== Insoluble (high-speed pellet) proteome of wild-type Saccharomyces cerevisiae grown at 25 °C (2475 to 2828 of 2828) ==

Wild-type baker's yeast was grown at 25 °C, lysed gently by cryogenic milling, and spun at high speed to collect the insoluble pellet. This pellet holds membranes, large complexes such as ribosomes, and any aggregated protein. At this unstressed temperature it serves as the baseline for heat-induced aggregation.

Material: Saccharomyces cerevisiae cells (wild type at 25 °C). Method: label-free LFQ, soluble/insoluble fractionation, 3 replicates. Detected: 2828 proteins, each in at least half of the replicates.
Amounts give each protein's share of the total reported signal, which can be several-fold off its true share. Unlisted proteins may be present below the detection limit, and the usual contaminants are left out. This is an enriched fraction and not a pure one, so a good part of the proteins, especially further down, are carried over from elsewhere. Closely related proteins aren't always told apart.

2475. STE12 (Protein STE12) — 5.8 ppm
2476. TAF8 (Transcription initiation factor TFIID subunit 8) — 5.8 ppm
2477. CSA1 (CDC5 pindle pole body anchor protein 1) — 5.8 ppm
2478. KIC1 (Serine/threonine-protein kinase KIC1) — 5.7 ppm, found in 2 of 3
2479. FPR2 (Peptidyl-prolyl cis-trans isomerase FPR2) — 5.7 ppm, found in 2 of 3
2480. PBN1 (Protein PBN1) — 5.7 ppm
2481. VPS75 (Vacuolar protein sorting-associated protein 75) — 5.7 ppm
2482. FBP26 (Fructose-2,6-bisphosphatase) — 5.7 ppm
2483. GSY1 (Glycogen [starch] synthase isoform 1) — 5.7 ppm, found in 2 of 3
2484. SUN4 (Probable secreted beta-glucosidase SUN4) — 5.7 ppm
2485. NAT3 (N-terminal acetyltransferase B complex catalytic subunit NAT3) — 5.7 ppm, found in 2 of 3
2486. SPO14 (Phospholipase D1) — 5.7 ppm
2487. TGL5 (Triacylglycerol lipase 5) — 5.6 ppm
2488. IES5 (Ino eighty subunit 5) — 5.6 ppm, found in 2 of 3
2489. UFE1 (Syntaxin UFE1) — 5.6 ppm
2490. SWA2 (Auxilin-like clathrin uncoating factor SWA2) — 5.6 ppm
2491. SWC4 (SWR1-complex protein 4) — 5.6 ppm
2492. LAA1 (AP-1 accessory protein LAA1) — 5.6 ppm
2493. REX2 (Oligoribonuclease, mitochondrial) — 5.6 ppm
2494. MSI1 (Histone-binding protein MSI1) — 5.6 ppm
2495. TOA2 (Transcription initiation factor IIA subunit 2) — 5.6 ppm, found in 2 of 3
2496. UTR4 (Enolase-phosphatase E1) — 5.6 ppm
2497. LGE1 (Transcriptional regulatory protein LGE1) — 5.6 ppm
2498. RUP1 (UBA domain-containing protein RUP1) — 5.6 ppm
2499. MLF3 (Protein MLF3) — 5.6 ppm, found in 2 of 3
2500. YBR053C (Uncharacterized protein YBR053C) — 5.6 ppm, found in 2 of 3
2501. SIP3 (Membrane-anchored lipid-binding protein SIP3) — 5.6 ppm, found in 2 of 3
2502. LSM2 (LSM complex subunit LSM2) — 5.6 ppm
2503. YLL032C (KH domain-containing protein YLL032C) — 5.6 ppm
2504. YMR074C (Uncharacterized protein YMR074C) — 5.5 ppm
2505. THI80 (Thiamine pyrophosphokinase) — 5.5 ppm, found in 2 of 3
2506. PRP11 (Pre-mRNA-splicing factor PRP11) — 5.5 ppm
2507. YBR220C (Uncharacterized membrane protein YBR220C) — 5.5 ppm
2508. FMP30 (N-acyl-phosphatidylethanolamine-hydrolyzing phospholipase D, mitochondrial) — 5.5 ppm
2509. GYP6 (GTPase-activating protein GYP6) — 5.5 ppm
2510. ATP12 (Protein ATP12, mitochondrial) — 5.5 ppm
2511. YNL058C (Vacuolar membrane protein YNL058C) — 5.5 ppm
2512. MRM1 (rRNA methyltransferase 1, mitochondrial) — 5.5 ppm
2513. TAH18 (NADPH-dependent diflavin oxidoreductase 1) — 5.5 ppm
2514. CAB3 (Coenzyme A biosynthesis protein 3) — 5.5 ppm
2515. UBX7 (UBX domain-containing protein 7) — 5.5 ppm
2516. FMN1 (Riboflavin kinase) — 5.4 ppm
2517. TAF7 (Transcription initiation factor TFIID subunit 7) — 5.4 ppm
2518. VPS28 (Vacuolar protein sorting-associated protein 28) — 5.4 ppm
2519. GYP5 (GTPase-activating protein GYP5) — 5.4 ppm
2520. SNX4 (Sorting nexin-4) — 5.4 ppm, found in 2 of 3
2521. DRN1 (CWF19-like protein DRN1) — 5.4 ppm, found in 2 of 3
2522. SIP1 (SNF1 protein kinase subunit beta-1) — 5.4 ppm, found in 2 of 3
2523. RSE1 (Pre-mRNA-splicing factor RSE1) — 5.4 ppm
2524. SPT7 (SAGA complex subunit SPT7) — 5.4 ppm
2525. OPY2 (Protein OPY2) — 5.3 ppm
2526. VHR2 (Transcription factor VHR2) — 5.3 ppm, found in 2 of 3
2527. GPC1 (Glycerophosphocholine acyltransferase 1) — 5.3 ppm
2528. SEA4 (SEH-associated protein 4) — 5.3 ppm
2529. CPR4 (Peptidyl-prolyl cis-trans isomerase CPR4) — 5.3 ppm
2530. YCR090C (UPF0587 protein YCR090C) — 5.3 ppm
2531. MRPL36 (Large ribosomal subunit protein bL31m) — 5.2 ppm
2532. HMX1 (Heme-binding protein HMX1) — 5.2 ppm
2533. MUK1 (Protein MUK1) — 5.2 ppm, found in 2 of 3
2534. ABD1 (mRNA cap guanine-N(7) methyltransferase) — 5.2 ppm
2535. POL2 (DNA polymerase epsilon catalytic subunit A) — 5.2 ppm
2536. YPC1 (Alkaline ceramidase YPC1) — 5.2 ppm
2537. YPR172W (Pyridoxamine 5'-phosphate oxidase homolog) — 5.2 ppm
2538. ENT4 (Epsin-4) — 5.2 ppm
2539. MTD1 (Methylenetetrahydrofolate dehydrogenase [NAD(+)]) — 5.2 ppm, found in 2 of 3
2540. ALG14 (UDP-N-acetylglucosamine transferase subunit ALG14) — 5.1 ppm
2541. MAD1 (Spindle assembly checkpoint component MAD1) — 5.1 ppm, found in 2 of 3
2542. YBR056W (Uncharacterized glycosyl hydrolase YBR056W) — 5.1 ppm, found in 2 of 3
2543. DPH6 (Diphthine--ammonia ligase) — 5.1 ppm
2544. VNX1 (Low affinity vacuolar monovalent cation/H(+) antiporter) — 5.1 ppm
2545. SET3 (SET domain-containing protein 3) — 5.1 ppm, found in 2 of 3
2546. ZTA1 (Probable quinone oxidoreductase) — 5.1 ppm, found in 2 of 3
2547. FMC1 (ATP synthase assembly factor FMC1, mitochondrial) — 5.1 ppm
2548. GRX3 (Monothiol glutaredoxin-3) — 5.1 ppm
2549. GPN2 (GPN-loop GTPase 2) — 5.1 ppm, found in 2 of 3
2550. BDH1 ((R,R)-butanediol dehydrogenase) — 5.1 ppm
2551. PIH1 (Protein interacting with Hsp90 1) — 5.1 ppm
2552. IPI1 (Pre-rRNA-processing protein IPI1) — 5.1 ppm
2553. NIT3 (Omega-amidase NIT3) — 5.1 ppm
2554. SEC5 (Exocyst complex component SEC5) — 5 ppm
2555. GCR2 (Glycolytic genes transcriptional activator GCR2) — 5 ppm, found in 2 of 3
2556. TMC1 (AN1-type zinc finger protein TMC1) — 5 ppm, found in 2 of 3
2557. XPT1 (Xanthine phosphoribosyltransferase 1) — 5 ppm
2558. VPS15 (Serine/threonine-protein kinase VPS15) — 5 ppm
2559. MPS3 (Spindle pole body assembly component MPS3) — 5 ppm
2560. PEP8 (Carboxypeptidase Y-deficient protein 8) — 5 ppm
2561. CAB1 (Pantothenate kinase CAB1) — 5 ppm
2562. TGL4 (Triacylglycerol lipase 4) — 4.9 ppm, found in 2 of 3
2563. SEC9 (Protein transport protein SEC9) — 4.9 ppm
2564. PRP28 (Pre-mRNA-splicing ATP-dependent RNA helicase PRP28) — 4.9 ppm
2565. MSS4 (Phosphatidylinositol 4-phosphate 5-kinase MSS4) — 4.9 ppm
2566. GLE1 (mRNA export factor GLE1) — 4.9 ppm, found in 2 of 3
2567. VPS24 (Vacuolar protein-sorting-associated protein 24) — 4.9 ppm
2568. PIN4 (RNA-binding protein PIN4) — 4.9 ppm, found in 2 of 3
2569. VPS64 (Vacuolar protein sorting-associated protein 64) — 4.9 ppm
2570. MDM10 (Mitochondrial distribution and morphology protein 10) — 4.8 ppm
2571. UGO1 (Mitochondrial fusion and transport protein UGO1) — 4.8 ppm
2572. YLR326W (Uncharacterized membrane protein YLR326W) — 4.8 ppm
2573. OPI10 (Protein OPI10) — 4.8 ppm, found in 2 of 3
2574. FOL3 (Dihydrofolate synthetase) — 4.7 ppm
2575. SIM1 (Probable secreted beta-glucosidase SIM1) — 4.7 ppm, found in 2 of 3
2576. TIP41 (Type 2A phosphatase activator TIP41) — 4.7 ppm
2577. CAC2 (Chromatin assembly factor 1 subunit B) — 4.7 ppm, found in 2 of 3
2578. RPA14 (DNA-directed RNA polymerase I subunit RPA14) — 4.7 ppm
2579. DPB2 (DNA polymerase epsilon subunit B) — 4.7 ppm
2580. YPK2 (Serine/threonine-protein kinase YPK2/YKR2) — 4.6 ppm
2581. DYN2 (Dynein light chain 1, cytoplasmic) — 4.6 ppm, found in 2 of 3
2582. RNH202 (Ribonuclease H2 subunit B) — 4.6 ppm, found in 2 of 3
2583. GIM3 (Prefoldin subunit 4) — 4.6 ppm
2584. APN1 (Apurinic-apyrimidinic endonuclease 1) — 4.6 ppm
2585. APS3 (AP-3 complex subunit sigma) — 4.6 ppm
2586. GID8 (GID complex subunit 8) — 4.5 ppm
2587. AIM3 (Altered inheritance of mitochondria protein 3) — 4.5 ppm
2588. ORC5 (Origin recognition complex subunit 5) — 4.5 ppm
2589. PEX22 (Peroxisome assembly protein 22) — 4.5 ppm
2590. FOL2 (GTP cyclohydrolase 1) — 4.5 ppm
2591. CTF4 (DNA polymerase alpha-binding protein) — 4.5 ppm, found in 2 of 3
2592. UPF3 (Nonsense-mediated mRNA decay protein 3) — 4.5 ppm
2593. MAK10 (N-alpha-acetyltransferase 35, NatC auxiliary subunit) — 4.4 ppm
2594. ALK1 (Serine/threonine-protein kinase Haspin homolog ALK1) — 4.4 ppm
2595. DCS2 (Inactive diphosphatase DCS2) — 4.4 ppm, found in 2 of 3
2596. GDH2 (NAD-specific glutamate dehydrogenase) — 4.4 ppm
2597. SRN2 (Protein SRN2) — 4.4 ppm, found in 2 of 3
2598. ENT2 (Epsin-2) — 4.3 ppm
2599. BUD3 (Bud site selection protein 3) — 4.3 ppm
2600. GDE1 (Glycerophosphocholine phosphodiesterase GDE1) — 4.3 ppm
2601. CMK2 (Calcium/calmodulin-dependent protein kinase II) — 4.3 ppm
2602. GCN5 (Histone acetyltransferase GCN5) — 4.3 ppm, found in 2 of 3
2603. BUR6 (Negative cofactor 2 complex subunit alpha) — 4.3 ppm
2604. SNX3 (Sorting nexin-3) — 4.3 ppm
2605. VPS52 (Vacuolar protein sorting-associated protein 52) — 4.3 ppm, found in 2 of 3
2606. MSY1 (Tyrosine--tRNA ligase, mitochondrial) — 4.3 ppm
2607. JEM1 (DnaJ-like chaperone JEM1) — 4.3 ppm
2608. TFB2 (General transcription and DNA repair factor IIH subunit TFB2) — 4.3 ppm, found in 2 of 3
2609. PEA2 (Protein PEA2) — 4.2 ppm
2610. YLR407W (Uncharacterized protein YLR407W) — 4.2 ppm, found in 2 of 3
2611. TAH1 (TPR repeat-containing protein associated with Hsp90) — 4.2 ppm, found in 2 of 3
2612. MED2 (Mediator of RNA polymerase II transcription subunit 2) — 4.2 ppm, found in 2 of 3
2613. SIS2 (Phosphopantothenoylcysteine decarboxylase subunit SIS2) — 4.2 ppm
2614. MTF2 (Mitochondrial translation factor 2) — 4.1 ppm
2615. MRPL9 (Large ribosomal subunit protein uL3m) — 4.1 ppm
2616. APL1 (AP-2 complex subunit beta) — 4.1 ppm
2617. DPB4 (DNA polymerase epsilon subunit D) — 4.1 ppm, found in 2 of 3
2618. MRP49 (Large ribosomal subunit protein mL61) — 4.1 ppm
2619. RIM20 (pH-response regulator protein palA/RIM20) — 4.1 ppm
2620. MGA2 (Protein MGA2) — 4.1 ppm
2621. TAF11 (Transcription initiation factor TFIID subunit 11) — 4.1 ppm
2622. ARP8 (Actin-like protein ARP8) — 4.1 ppm, found in 2 of 3
2623. HSL7 (Protein arginine N-methyltransferase HSL7) — 4.1 ppm
2624. BUD17 (Putative pyridoxal kinase BUD17) — 4.1 ppm, found in 2 of 3
2625. GAL83/SIP2 (SNF1 protein kinase subunit beta-3) — 4 ppm, found in 2 of 3
2626. PAP2 (Poly(A) RNA polymerase protein 2) — 4 ppm
2627. SNF2 (Transcription regulatory protein SNF2) — 4 ppm, found in 2 of 3
2628. TRM9 (tRNA (carboxymethyluridine(34)-5-O)-methyltransferase) — 4 ppm
2629. YMR31 (Alpha-ketoglutarate dehydrogenase subunit 4, mitochondrial) — 4 ppm
2630. ULP1 (Ubiquitin-like-specific protease 1) — 4 ppm
2631. AIM10 (Probable proline--tRNA ligase, mitochondrial) — 4 ppm
2632. IOC4 (ISWI one complex protein 4) — 4 ppm
2633. RBL2 (Tubulin-specific chaperone A) — 4 ppm
2634. SNU23 (23 kDa U4/U6.U5 small nuclear ribonucleoprotein component) — 4 ppm
2635. TY1B-JR1 (Transposon Ty1-JR1 Gag-Pol polyprotein) — 4 ppm
2636. MHR1 (Large ribosomal subunit protein mL67) — 4 ppm, found in 2 of 3
2637. SKN7 (Transcription factor SKN7) — 4 ppm
2638. YBR259W (Uncharacterized protein YBR259W) — 4 ppm, found in 2 of 3
2639. ENV7 (Serine/threonine-protein kinase ENV7) — 4 ppm
2640. MSH6 (DNA mismatch repair protein MSH6) — 3.9 ppm
2641. NDC80 (Kinetochore protein NDC80) — 3.9 ppm
2642. TFC4 (Transcription factor tau 131 kDa subunit) — 3.9 ppm
2643. YRB30 (Ran-specific GTPase-activating protein 30) — 3.9 ppm, found in 2 of 3
2644. LSM3 (LSM complex subunit LSM3) — 3.9 ppm
2645. MSN4 (Zinc finger protein MSN4) — 3.9 ppm
2646. MED1 (Mediator of RNA polymerase II transcription subunit 1) — 3.9 ppm
2647. CBP2 (Cytochrome B pre-mRNA-processing protein 2) — 3.9 ppm
2648. GTT3 (Glutathione transferase 3) — 3.8 ppm
2649. KRE5 (Killer toxin-resistance protein 5) — 3.8 ppm
2650. SWI1 (SWI/SNF chromatin-remodeling complex subunit SWI1) — 3.8 ppm
2651. NNT1 (Protein N-terminal and lysine N-methyltransferase EFM7) — 3.8 ppm
2652. SMD3 (Small nuclear ribonucleoprotein Sm D3) — 3.8 ppm, found in 2 of 3
2653. PXP1 (2-hydroxyacyl-CoA lyase) — 3.8 ppm, found in 2 of 3
2654. DAM1 (DASH complex subunit DAM1) — 3.8 ppm, found in 2 of 3
2655. ECM21 (Protein ECM21) — 3.8 ppm
2656. MRS3 (Mitochondrial RNA-splicing protein MRS3) — 3.7 ppm, found in 2 of 3
2657. YDR262W (FAS1 domain-containing protein YDR262W) — 3.7 ppm, found in 2 of 3
2658. GLC3 (1,4-alpha-glucan-branching enzyme) — 3.6 ppm, found in 2 of 3
2659. CST6 (ATF/CREB activator 2) — 3.6 ppm, found in 2 of 3
2660. CMC1 (COX assembly mitochondrial protein) — 3.6 ppm
2661. HDA3 (HDA1 complex subunit 3) — 3.5 ppm
2662. YKL091C (CRAL-TRIO domain-containing protein YKL091C) — 3.5 ppm
2663. PLP1 (Phosducin-like protein 1) — 3.5 ppm, found in 2 of 3
2664. KIN28 (Serine/threonine-protein kinase KIN28) — 3.5 ppm, found in 2 of 3
2665. CPR2 (Peptidyl-prolyl cis-trans isomerase B) — 3.4 ppm, found in 2 of 3
2666. PRP39 (Pre-mRNA-processing factor 39) — 3.4 ppm
2667. SIR3 (Regulatory protein SIR3) — 3.4 ppm
2668. MIG1 (Regulatory protein MIG1) — 3.4 ppm, found in 2 of 3
2669. FSH2 (Family of serine hydrolases 2) — 3.4 ppm, found in 2 of 3
2670. VPS9 (Vacuolar protein sorting-associated protein 9) — 3.4 ppm, found in 2 of 3
2671. COQ11 (MIOREX complex component 2) — 3.4 ppm
2672. LRE1 (Laminarase-resistance protein LRE1) — 3.4 ppm, found in 2 of 3
2673. ELF1 (Transcription elongation factor 1) — 3.4 ppm
2674. SPC24 (Kinetochore protein SPC24) — 3.4 ppm, found in 2 of 3
2675. YML079W (Uncharacterized protein YML079W) — 3.4 ppm
2676. YSC84 (Protein YSC84) — 3.3 ppm, found in 2 of 3
2677. MCH1 (Probable transporter MCH1) — 3.3 ppm
2678. STB3 (Protein STB3) — 3.3 ppm, found in 2 of 3
2679. SMX2 (Small nuclear ribonucleoprotein G) — 3.3 ppm
2680. AIM2 (Protein AIM2) — 3.3 ppm
2681. MSD1 (Aspartate--tRNA ligase, mitochondrial) — 3.3 ppm, found in 2 of 3
2682. PLP2 (Phosducin-like protein 2) — 3.3 ppm
2683. TRM10 (tRNA (guanine(9)-N1)-methyltransferase) — 3.3 ppm, found in 2 of 3
2684. RCY1 (Recyclin-1) — 3.3 ppm
2685. APT2 (Adenine phosphoribosyltransferase 2) — 3.3 ppm, found in 2 of 3
2686. DOT6 (Transcriptional regulatory protein DOT6) — 3.2 ppm
2687. YAF9 (Protein AF-9 homolog) — 3.2 ppm, found in 2 of 3
2688. RAD53 (Serine/threonine-protein kinase RAD53) — 3.2 ppm
2689. BUD32 (EKC/KEOPS complex subunit BUD32) — 3.2 ppm, found in 2 of 3
2690. REX3 (RNA exonuclease 3) — 3.2 ppm, found in 2 of 3
2691. CDC40 (Pre-mRNA-processing factor 17) — 3.2 ppm, found in 2 of 3
2692. VID22 (Vacuolar import and degradation protein 22) — 3.1 ppm
2693. BOL2 (BolA-like protein 2) — 3.1 ppm, found in 2 of 3
2694. NOP19 (Nucleolar protein 19) — 3 ppm, found in 2 of 3
2695. SEM1 (26S proteasome complex subunit SEM1) — 3 ppm
2696. SOK2 (Protein SOK2) — 3 ppm, found in 2 of 3
2697. IOC3 (ISWI one complex protein 3) — 3 ppm
2698. ALG13 (UDP-N-acetylglucosamine transferase subunit ALG13) — 3 ppm
2699. IES4 (Ino eighty subunit 4) — 3 ppm, found in 2 of 3
2700. SGT1 (Protein SGT1) — 3 ppm, found in 2 of 3
2701. CTK3 (CTD kinase subunit gamma) — 3 ppm
2702. AIM29 (Altered inheritance rate of mitochondria protein 29) — 3 ppm, found in 2 of 3
2703. LSM1 (LSM1-LSM7 complex subunit LSM1) — 3 ppm
2704. PMT3 (Dolichyl-phosphate-mannose--protein mannosyltransferase 3) — 3 ppm, found in 2 of 3
2705. SPP1 (COMPASS component SPP1) — 3 ppm, found in 2 of 3
2706. TFC7 (Transcription factor tau 55 kDa subunit) — 3 ppm, found in 2 of 3
2707. RAD3 (General transcription and DNA repair factor IIH helicase subunit XPD/RAD3) — 2.9 ppm
2708. HFI1 (SAGA complex subunit HFI1) — 2.9 ppm
2709. YBL055C (Deoxyribonuclease Tat-D) — 2.9 ppm, found in 2 of 3
2710. ACK1 (Activator of C kinase protein 1) — 2.9 ppm
2711. HIS5 (Histidinol-phosphate aminotransferase) — 2.9 ppm
2712. LAM6 (Membrane-anchored lipid-binding protein LAM6) — 2.9 ppm
2713. ZIM17 (Mitochondrial protein import protein ZIM17) — 2.9 ppm, found in 2 of 3
2714. SHE4 (SWI5-dependent HO expression protein 4) — 2.9 ppm, found in 2 of 3
2715. ISM1 (Isoleucine--tRNA ligase, mitochondrial) — 2.9 ppm
2716. OCA6 (Putative tyrosine-protein phosphatase OCA6) — 2.9 ppm
2717. CAR1 (Arginase) — 2.9 ppm, found in 2 of 3
2718. MRF1 (Peptide chain release factor 1, mitochondrial) — 2.8 ppm, found in 2 of 3
2719. RSA1 (Ribosome assembly 1 protein) — 2.8 ppm, found in 2 of 3
2720. PTC1 (Protein phosphatase 2C homolog 1) — 2.8 ppm, found in 2 of 3
2721. MKK2 (MAP kinase kinase MKK2/SSP33) — 2.8 ppm, found in 2 of 3
2722. DMA2 (E3 ubiquitin-protein ligase DMA2) — 2.8 ppm, found in 2 of 3
2723. DAP1 (Damage response protein 1) — 2.8 ppm, found in 2 of 3
2724. YGR111W (Uncharacterized protein YGR111W) — 2.8 ppm, found in 2 of 3
2725. ATG19 (Autophagy-related protein 19) — 2.8 ppm, found in 2 of 3
2726. URK1 (Uridine kinase) — 2.8 ppm, found in 2 of 3
2727. FAP7 (Adenylate kinase isoenzyme 6 homolog FAP7) — 2.8 ppm, found in 2 of 3
2728. PIK1 (Phosphatidylinositol 4-kinase PIK1) — 2.8 ppm
2729. UBP13 (Ubiquitin carboxyl-terminal hydrolase 13) — 2.8 ppm
2730. SAP1 (Protein SAP1) — 2.7 ppm
2731. IRE1 (Serine/threonine-protein kinase/endoribonuclease IRE1) — 2.7 ppm, found in 2 of 3
2732. NGG1 (SAGA complex subunit NGG1) — 2.7 ppm, found in 2 of 3
2733. MMP1 (S-methylmethionine permease 1) — 2.7 ppm, found in 2 of 3
2734. COS8 (Protein COS8) — 2.7 ppm
2735. VPS54 (Vacuolar protein sorting-associated protein 54) — 2.7 ppm
2736. SPE4 (Spermine synthase SPE4) — 2.7 ppm, found in 2 of 3
2737. BRF1 (Transcription factor IIIB 70 kDa subunit) — 2.7 ppm, found in 2 of 3
2738. MOG1 (Nuclear import protein MOG1) — 2.7 ppm, found in 2 of 3
2739. GIM4 (Prefoldin subunit 2) — 2.6 ppm, found in 2 of 3
2740. ORC4 (Origin recognition complex subunit 4) — 2.6 ppm, found in 2 of 3
2741. CCL1 (Cyclin CCL1) — 2.6 ppm, found in 2 of 3
2742. VPS33 (Vacuolar protein sorting-associated protein 33) — 2.6 ppm, found in 2 of 3
2743. NAS6 (Probable 26S proteasome regulatory subunit p28) — 2.6 ppm
2744. PRP6 (Pre-mRNA-splicing factor 6) — 2.6 ppm
2745. GTR2 (GTP-binding protein GTR2) — 2.6 ppm
2746. PPM2 (tRNA wybutosine-synthesizing protein 4) — 2.5 ppm, found in 2 of 3
2747. SKI7 (Superkiller protein 7) — 2.5 ppm
2748. TRM12 (tRNA wybutosine-synthesizing protein 2) — 2.5 ppm, found in 2 of 3
2749. LMO1 (ELMO family protein LMO1) — 2.5 ppm, found in 2 of 3
2750. RAF1 (Trans-acting factor D) — 2.4 ppm
2751. CDC34 (Ubiquitin-conjugating enzyme E2-34 kDa) — 2.4 ppm
2752. GYL1 (Probable GTPase-activating protein GYL1) — 2.4 ppm
2753. BNA7 (Kynurenine formamidase) — 2.4 ppm
2754. LEC1 (PX domain-containing protein LEC1) — 2.4 ppm, found in 2 of 3
2755. RLF2 (Chromatin assembly factor 1 subunit A) — 2.3 ppm
2756. YJL068C (S-formylglutathione hydrolase) — 2.3 ppm
2757. YPL150W (Putative serine/threonine-protein kinase YPL150W) — 2.3 ppm, found in 2 of 3
2758. GNA1 (Glucosamine 6-phosphate N-acetyltransferase) — 2.3 ppm
2759. MOD5 (tRNA dimethylallyltransferase) — 2.3 ppm, found in 2 of 3
2760. OXR1 (Oxidation resistance protein 1) — 2.3 ppm, found in 2 of 3
2761. HSE1 (Class E vacuolar protein-sorting machinery protein HSE1) — 2.3 ppm, found in 2 of 3
2762. EUG1 (Protein disulfide-isomerase EUG1) — 2.3 ppm, found in 2 of 3
2763. VAC7 (Vacuolar segregation protein 7) — 2.3 ppm
2764. PPH22 (Serine/threonine-protein phosphatase PP2A-2 catalytic subunit) — 2.2 ppm, found in 2 of 3
2765. SRB6 (Mediator of RNA polymerase II transcription subunit 22) — 2.2 ppm, found in 2 of 3
2766. MDS3 (Negative regulator of sporulation MDS3) — 2.2 ppm
2767. SPT4 (Transcription elongation factor SPT4) — 2.2 ppm, found in 2 of 3
2768. MET10 (Sulfite reductase [NADPH] flavoprotein component) — 2.2 ppm, found in 2 of 3
2769. ART5 (Arrestin-related trafficking adapter 5) — 2.2 ppm
2770. AIR2 (Protein AIR2) — 2.2 ppm, found in 2 of 3
2771. TRI1 (Protein TRI1) — 2.2 ppm, found in 2 of 3
2772. RTT106 (Histone chaperone RTT106) — 2.1 ppm
2773. NUT2 (Mediator of RNA polymerase II transcription subunit 10) — 2.1 ppm, found in 2 of 3
2774. AFG1 (Protein AFG1) — 2.1 ppm, found in 2 of 3
2775. HAT2 (Histone acetyltransferase type B subunit 2) — 2.1 ppm
2776. VPS41 (Vacuolar protein sorting-associated protein 41) — 2 ppm, found in 2 of 3
2777. RAX2 (Bud site selection protein RAX2) — 2 ppm
2778. SAC7 (GTPase-activating protein SAC7) — 2 ppm, found in 2 of 3
2779. MTF1 (Mitochondrial transcription factor 1) — 2 ppm, found in 2 of 3
2780. YPT11 (GTP-binding protein YPT11) — 2 ppm, found in 2 of 3
2781. MTR10 (mRNA transport regulator MTR10) — 2 ppm, found in 2 of 3
2782. RTG1 (Retrograde regulation protein 1) — 1.9 ppm
2783. SUA5 (Threonylcarbamoyl-AMP synthase) — 1.9 ppm, found in 2 of 3
2784. ACH1 (Acetyl-CoA hydrolase) — 1.9 ppm, found in 2 of 3
2785. INN1 (Ingression protein 1) — 1.9 ppm, found in 2 of 3
2786. DUS4 (tRNA-dihydrouridine(20a/20b) synthase [NAD(P)+]) — 1.9 ppm, found in 2 of 3
2787. SYF1 (Pre-mRNA-splicing factor SYF1) — 1.8 ppm, found in 2 of 3
2788. MRS1 (Mitochondrial RNA-splicing protein MRS1) — 1.8 ppm, found in 2 of 3
2789. SSK1 (Osmolarity two-component system protein SSK1) — 1.8 ppm
2790. TOR2 (Serine/threonine-protein kinase TOR2) — 1.8 ppm, found in 2 of 3
2791. CEF1 (Pre-mRNA-splicing factor CEF1) — 1.8 ppm, found in 2 of 3
2792. RPL36A (Large ribosomal subunit protein eL36A) — 1.8 ppm, found in 2 of 3
2793. NRK1 (Nicotinamide riboside kinase) — 1.7 ppm, found in 2 of 3
2794. CPD1 (2',3'-cyclic-nucleotide 3'-phosphodiesterase) — 1.7 ppm, found in 2 of 3
2795. CDC25 (Cell division control protein 25) — 1.7 ppm, found in 2 of 3
2796. YGR122W (Uncharacterized protein YGR122W) — 1.7 ppm, found in 2 of 3
2797. CMK1 (Calcium/calmodulin-dependent protein kinase I) — 1.7 ppm, found in 2 of 3
2798. NMA2 (Nicotinamide/nicotinic acid mononucleotide adenylyltransferase 2) — 1.6 ppm, found in 2 of 3
2799. SYC1 (Protein SYC1) — 1.6 ppm, found in 2 of 3
2800. MET5 (Sulfite reductase [NADPH] subunit beta) — 1.6 ppm, found in 2 of 3
2801. SAN1 (Protein SAN1) — 1.6 ppm, found in 2 of 3
2802. TY2B-GR2/TY2B-F (Transposon Ty2-GR2 Gag-Pol polyprotein) — 1.5 ppm, found in 2 of 3
2803. RTR1 (RNA polymerase II subunit B1 CTD phosphatase RTR1) — 1.5 ppm, found in 2 of 3
2804. RHB1 (GTP-binding protein RHB1) — 1.5 ppm, found in 2 of 3
2805. RDL2 (Thiosulfate sulfurtransferase RDL2, mitochondrial) — 1.4 ppm, found in 2 of 3
2806. NPY1 (NAD-capped RNA hydrolase NPY1) — 1.4 ppm, found in 2 of 3
2807. RMD5 (E3 ubiquitin-protein ligase RMD5) — 1.4 ppm, found in 2 of 3
2808. PEX1 (Peroxisomal ATPase PEX1) — 1.4 ppm, found in 2 of 3
2809. FPK1 (Flippase kinase 1) — 1.3 ppm, found in 2 of 3
2810. CTO1 (Cold tolerance protein 1) — 1.2 ppm, found in 2 of 3
2811. REG1 (Resistance to glucose repression protein 1) — 1.2 ppm, found in 2 of 3
2812. YCH1 (CDC25-like phosphatase YCH1) — 1.2 ppm, found in 2 of 3
2813. YNL108C (Uncharacterized protein YNL108C) — 1.2 ppm, found in 2 of 3
2814. SGF29 (SAGA complex subunit SGF29) — 1.1 ppm
2815. BCH2 (Protein BCH2) — 1.1 ppm, found in 2 of 3
2816. BUD31 (Pre-mRNA-splicing factor BUD31) — 1.1 ppm, found in 2 of 3
2817. TDA3 (Putative oxidoreductase TDA3) — 1.1 ppm
2818. FOL1 (Folic acid synthesis protein FOL1) — 1 ppm, found in 2 of 3
2819. CFD1 (Cytosolic Fe-S cluster assembly factor CFD1) — 1 ppm, found in 2 of 3
2820. CCE1 (Cruciform cutting endonuclease 1, mitochondrial) — 1 ppm, found in 2 of 3
2821. CDC8 (Thymidylate kinase) — 1 ppm, found in 2 of 3
2822. SIF2 (SIR4-interacting protein SIF2) — 0.96 ppm, found in 2 of 3
2823. SNU56 (56 kDa U1 small nuclear ribonucleoprotein component) — 0.92 ppm, found in 2 of 3
2824. MRC1 (Mediator of replication checkpoint protein 1) — 0.87 ppm, found in 2 of 3
2825. GIS4 (Protein GIS4) — 0.84 ppm, found in 2 of 3
2826. PRP16 (Pre-mRNA-splicing factor ATP-dependent RNA helicase PRP16) — 0.68 ppm, found in 2 of 3
2827. HOT1 (High-osmolarity-induced transcription protein 1) — 0.62 ppm, found in 2 of 3
2828. CDC123 (Translation initiation factor eIF2 assembly protein) — 0.48 ppm, found in 2 of 3